# NACC1, Nucleus accumbens associated 1 in Sus scrofa

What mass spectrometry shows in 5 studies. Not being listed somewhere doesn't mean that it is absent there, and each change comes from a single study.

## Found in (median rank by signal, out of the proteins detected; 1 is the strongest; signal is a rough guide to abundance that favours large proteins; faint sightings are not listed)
- cecum	no. 2000 of 3500 (1 study)
- granulosa cells	no. 2200 of 3700 (2 studies, 1700 to 2700)
- pancreatic ductal organoids	no. 3500 of 8300 (1 study)
- anterior pituitary cells	no. 4000 of 6400 (1 study)